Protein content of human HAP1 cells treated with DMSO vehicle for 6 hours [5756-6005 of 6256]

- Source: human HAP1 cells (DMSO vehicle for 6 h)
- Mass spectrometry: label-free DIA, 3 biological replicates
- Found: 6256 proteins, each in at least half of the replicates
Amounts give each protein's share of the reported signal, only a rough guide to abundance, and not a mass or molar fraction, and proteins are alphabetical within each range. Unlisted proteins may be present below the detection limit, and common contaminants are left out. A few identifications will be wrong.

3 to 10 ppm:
AASDH (Beta-alanine-activating enzyme); ACSF3 (Malonate--CoA ligase ACSF3, mitochondrial); AFTPH (Aftiphilin); AIG1 (Androgen-induced gene 1 protein); ALKBH1 (Nucleic acid dioxygenase ALKBH1); ALKBH3 (Alpha-ketoglutarate-dependent dioxygenase alkB homolog 3); AMACR (Alpha-methylacyl-CoA racemase); AMOT (Angiomotin); ANAPC16 (Anaphase-promoting complex subunit 16); ANKRD30B/ANKRD30A (Ankyrin repeat domain-containing protein 30B); ANKRD52 (Serine/threonine-protein phosphatase 6 regulatory ankyrin repeat subunit C); AP5M1 (AP-5 complex subunit mu-1); APPBP2 (Amyloid protein-binding protein 2); ARB2A (Cotranscriptional regulator ARB2A); ARFRP1 (ADP-ribosylation factor-related protein 1); ARG2 (Arginase-2, mitochondrial); ARL6 (ADP-ribosylation factor-like protein 6); ARVCF (Splicing regulator ARVCF); ATG4C (Cysteine protease ATG4C); ATP10D (Phospholipid-transporting ATPase VD); B3GALT6 (Beta-1,3-galactosyltransferase 6); B4GALT7 (Beta-1,4-galactosyltransferase 7); BAD (Bcl2-associated agonist of cell death); BCOR (BCL-6 corepressor); BECN1 (Beclin-1); BLOC1S4 (Biogenesis of lysosome-related organelles complex 1 subunit 4); BMP2K (BMP-2-inducible protein kinase).
BRD9 (Bromodomain-containing protein 9); BTD (Biotinidase); C18orf32 (UPF0729 protein C18orf32); C2CD4C (C2 calcium-dependent domain-containing protein 4C); CAMKMT (Calmodulin-lysine N-methyltransferase); CANT1 (Soluble calcium-activated nucleotidase 1); CBX4 (E3 SUMO-protein ligase CBX4); CCDC61 (Centrosomal protein CCDC61); CDCA7 (Cell division cycle-associated protein 7); CDK13 (Cyclin-dependent kinase 13); CENPI (Centromere protein I); CHKA (Choline kinase alpha); CHMP6 (Charged multivesicular body protein 6); CLN3 (Battenin); CMTM4 (CKLF-like MARVEL transmembrane domain-containing protein 4); CMTR2 (Cap-specific mRNA (nucleoside-2'-O-)-methyltransferase 2); COMMD5 (COMM domain-containing protein 5); COMMD6 (COMM domain-containing protein 6); COQ9 (Ubiquinone biosynthesis protein COQ9, mitochondrial); CRACR2A (EF-hand calcium-binding domain-containing protein 4B); CRADD (Death domain-containing protein CRADD); CRCP (DNA-directed RNA polymerase III subunit RPC9); CUX1 (Protein CASP); CYB5R4 (Cytochrome b5 reductase 4); CYHR1; DAB2IP (Disabled homolog 2-interacting protein); DCAF16 (DDB1- and CUL4-associated factor 16).
DCAF6 (DDB1- and CUL4-associated factor 6); DCP1B (mRNA-decapping enzyme 1B); DDX11 (ATP-dependent DNA helicase DDX11); DEPDC7 (DEP domain-containing protein 7); DHRSX (Polyprenol dehydrogenase); DMXL2 (DmX-like protein 2); DOCK6 (Dedicator of cytokinesis protein 6); DYNC2LI1 (Cytoplasmic dynein 2 light intermediate chain 1); E2F5/E2F4 (Transcription factor E2F5); EIF2AK1 (Eukaryotic translation initiation factor 2-alpha kinase 1); ELOVL4 (Very long chain fatty acid elongase 4); ENGASE (Cytosolic endo-beta-N-acetylglucosaminidase); ENPP4 (Bis(5'-adenosyl)-triphosphatase ENPP4); EPN2 (Epsin-2); ERVK-9/ERVK-5/ERVK-21/… (Endogenous retrovirus group K member 9 Pol protein); ESCO2 (N-acetyltransferase ESCO2); EXO1 (Exonuclease 1); EXTL3 (Exostosin-like 3); FAM168A (Protein FAM168A); FAM171A2 (Protein FAM171A2); FAM20B (Glycosaminoglycan xylosylkinase); FAR2 (Fatty acyl-CoA reductase 2); FARP2 (FERM, ARHGEF and pleckstrin domain-containing protein 2); FOXP4 (Forkhead box protein P4); FSD1 (Fibronectin type III and SPRY domain-containing protein 1); GAB2 (GRB2-associated-binding protein 2); GALNS (N-acetylgalactosamine-6-sulfatase).
GATAD1 (GATA zinc finger domain-containing protein 1); GLCCI1 (Glucocorticoid-induced transcript 1 protein); GLYATL2 (Glycine N-acyltransferase-like protein 2); GPATCH1 (G patch domain-containing protein 1); GSDME (Gasdermin-E); HEMK2 (Methyltransferase HEMK2); IFRD1 (Interferon-related developmental regulator 1); IFT172 (Intraflagellar transport protein 172 homolog); IGSF3 (Immunoglobulin superfamily member 3); IQCB1 (IQ calmodulin-binding motif-containing protein 1); IRF5 (Interferon regulatory factor 5); ITPR2 (Inositol 1,4,5-trisphosphate-gated calcium channel ITPR2); KDELR3 (ER lumen protein-retaining receptor 3); KDM5A (Lysine-specific demethylase 5A); KDM5B (Lysine-specific demethylase 5B); KDM8 (Bifunctional peptidase and arginyl-hydroxylase JMJD5); KHNYN (Protein KHNYN); KIF20B (Kinesin-like protein KIF20B); KLF5 (Krueppel-like factor 5); KLHL12 (Kelch-like protein 12); KMT2B (Histone-lysine N-methyltransferase 2B); LAMB2 (Laminin subunit beta-2); LIN54 (Protein lin-54 homolog); LRCH1 (Leucine-rich repeat and calponin homology domain-containing protein 1); LRRC28 (Leucine-rich repeat-containing protein 28); LRRC8C (Volume-regulated anion channel subunit LRRC8C); LTO1 (Protein LTO1 homolog).
MAPK6 (Mitogen-activated protein kinase 6); MCM10 (Protein MCM10 homolog); MCRS1 (Microspherule protein 1); MDK (Midkine); MED13 (Mediator of RNA polymerase II transcription subunit 13); MEF2D/MEF2C/MEF2A (Myocyte-specific enhancer factor 2D); MEIOC (Meiosis-specific coiled-coil domain-containing protein MEIOC); METTL25 (Probable methyltransferase-like protein 25); MEX3C (RNA-binding E3 ubiquitin-protein ligase MEX3C); Mgu (Uroporphyrinogen-III synthase); MICAL3 ([F-actin]-monooxygenase MICAL3); MKNK1 (MAP kinase-interacting serine/threonine-protein kinase 1); MMAA (Methylmalonic aciduria type A protein, mitochondrial); MMADHC (Cobalamin trafficking protein CblD); MT-CO3 (Cytochrome c oxidase subunit 3); MTNAP1 (Mitochondrial nucleoid-associated protein 1); MYORG (Myogenesis-regulating glycosidase); NANP (N-acylneuraminate-9-phosphatase); NCOA3 (Nuclear receptor coactivator 3); NCOA6 (Nuclear receptor coactivator 6); NDUFAF6 (NADH dehydrogenase (ubiquinone) complex I, assembly factor 6); NEK4 (Serine/threonine-protein kinase Nek4); NET1 (Neuroepithelial cell-transforming gene 1 protein); NEU1 (Sialidase-1); NFAT5 (Nuclear factor of activated T-cells 5); NKTR (NK-tumor recognition protein); NRBF2 (Nuclear receptor-binding factor 2).
NSD1 (Histone-lysine N-methyltransferase, H3 lysine-36 specific); OMA1 (Metalloendopeptidase OMA1, mitochondrial); OR5I1 (Olfactory receptor 5I1); ORC1 (Origin recognition complex subunit 1); PABPC4L (Polyadenylate-binding protein 4-like); PAFAH2 (Platelet-activating factor acetylhydrolase 2, cytoplasmic); PANK2 (Pantothenate kinase 2, mitochondrial); PCCA (Propionyl-CoA carboxylase alpha chain, mitochondrial); PCMTD2 (Protein-L-isoaspartate O-methyltransferase domain-containing protein 2); PDE8A (High affinity cAMP-specific and IBMX-insensitive 3',5'-cyclic phosphodiesterase 8A); PDP1 ([Pyruvate dehydrogenase [acetyl-transferring]]-phosphatase 1, mitochondrial); PDSS2 (All trans-polyprenyl-diphosphate synthase PDSS2); PDZD8 (PDZ domain-containing protein 8); PEX19 (Peroxisomal biogenesis factor 19); PHYH (Phytanoyl-CoA dioxygenase, peroxisomal); PIK3CA (Phosphatidylinositol 4,5-bisphosphate 3-kinase catalytic subunit alpha isoform); PLEKHO2 (Pleckstrin homology domain-containing family O member 2); PMM1 (Phosphomannomutase 1); POC5 (Centrosomal protein POC5); POGK (Pogo transposable element with KRAB domain); POLR3H (DNA-directed RNA polymerase III subunit RPC8); PPCDC (Phosphopantothenoylcysteine decarboxylase); PPP1R18 (Phostensin); PPP1R21 (Protein phosphatase 1 regulatory subunit 21); PRKACB (cAMP-dependent protein kinase catalytic subunit beta); PRKCG (Protein kinase C gamma type); PRXL2C (Peroxiredoxin-like 2C).
PYGO2 (Pygopus homolog 2); R3HDM4 (R3H domain-containing protein 4); RABEP2 (Rab GTPase-binding effector protein 2); RAD51AP1 (RAD51-associated protein 1); RAD54L2 (Helicase ARIP4); RBFA (Putative ribosome-binding factor A, mitochondrial); RCHY1 (RING finger and CHY zinc finger domain-containing protein 1); RETREG2 (Reticulophagy regulator 2); RICTOR (Rapamycin-insensitive companion of mTOR); RNF10 (E3 ubiquitin-protein ligase RNF10); RNF216 (E3 ubiquitin-protein ligase RNF216); RSBN1 (Lysine-specific demethylase 9); RTTN (Rotatin); RYBP (RING1 and YY1-binding protein); RYR2 (Ryanodine receptor 2); S100A11 (Protein S100-A11); SAP30 (Histone deacetylase complex subunit SAP30); SAV1 (Protein salvador homolog 1); SCAI (Protein SCAI); SCNM1 (Sodium channel modifier 1); SGK3 (Serine/threonine-protein kinase Sgk3); SH3BGRL2 (SH3 domain-binding glutamic acid-rich-like protein 2); SKI (Ski oncogene); SLC12A9 (Solute carrier family 12 member 9); SLC19A1 (Reduced folate transporter); SLC35A1 (CMP-sialic acid transporter); SLC4A2 (Anion exchange protein 2).
SLU7 (Pre-mRNA-splicing factor SLU7); SMARCD3 (SWI/SNF-related matrix-associated actin-dependent regulator of chromatin subfamily D member 3); SMIM13 (Small integral membrane protein 13); SNRNP35 (U11/U12 small nuclear ribonucleoprotein 35 kDa protein); SNX15 (Sorting nexin-15); SNX24 (Sorting nexin-24); SOS2/SOS1 (Son of sevenless homolog 2); SPPL2B (Signal peptide peptidase-like 2B); SRSF8 (Serine/arginine-rich splicing factor 8); STK32C (Serine/threonine-protein kinase 32C); STOML1 (Stomatin-like protein 1); STON1 (Stonin-1); STRIP2 (Striatin-interacting protein 2); TADA2B (Transcriptional adapter 2-beta); TAF10 (Transcription initiation factor TFIID subunit 10); TAP2 (Antigen peptide transporter 2); TATDN3 (Deoxyribonuclease TATDN3); TBC1D10A (TBC1 domain family member 10A); TCEANC2 (Transcription elongation factor A N-terminal and central domain-containing protein 2); TCF3 (Transcription factor E2-alpha); THAP4 (Peroxynitrite isomerase THAP4); THEMIS2 (Protein THEMIS2); THTPA (Thiamine-triphosphatase); TMEM115 (Transmembrane protein 115); TMEM222 (Transmembrane protein 222); TNFRSF10A (Tumor necrosis factor receptor superfamily member 10A); TNRC6A (Trinucleotide repeat-containing gene 6A protein).
TOR1B (Torsin-1B); TPST1 (Protein-tyrosine sulfotransferase 1); TRAM2 (Translocating chain-associated membrane protein 2); TRERF1 (Transcriptional-regulating factor 1); TRIM56 (E3 ubiquitin-protein ligase TRIM56); TRIM58 (E3 ubiquitin-protein ligase TRIM58); TRMT13 (tRNA:m(4)X modification enzyme TRM13 homolog); TRMT61B (tRNA (adenine(58)-N(1))-methyltransferase, mitochondrial); TRPT1 (tRNA 2'-phosphotransferase 1); TRUB2 (Pseudouridylate synthase TRUB2, mitochondrial); TSPYL1 (Testis-specific Y-encoded-like protein 1); TUFT1 (Tuftelin); UBE2J2 (Ubiquitin-conjugating enzyme E2 J2); UBE2L6 (Ubiquitin/ISG15-conjugating enzyme E2 L6); USE1 (Vesicle transport protein USE1); VEZT (Vezatin); VLDLR (Very low-density lipoprotein receptor); VPS37B (Vacuolar protein sorting-associated protein 37B); VPS39 (Vam6/Vps39-like protein); VPS41 (Vacuolar protein sorting-associated protein 41 homolog); WDFY3 (WD repeat and FYVE domain-containing protein 3); WDR24 (GATOR2 complex protein WDR24); WDR59 (GATOR2 complex protein WDR59); WEE1 (Wee1-like protein kinase); WNK3 (Serine/threonine-protein kinase WNK3); YPEL5 (Protein yippee-like 5); ZC2HC1A (Zinc finger C2HC domain-containing protein 1A).
ZDHHC17 (Palmitoyltransferase ZDHHC17); ZDHHC5 (Palmitoyltransferase ZDHHC5); ZKSCAN1 (Zinc finger protein with KRAB and SCAN domains 1); ZNF185 (Zinc finger protein 185); ZNF507 (Zinc finger protein 507); ZNF512B (Zinc finger protein 512B); ZNF724 (Zinc finger protein 724).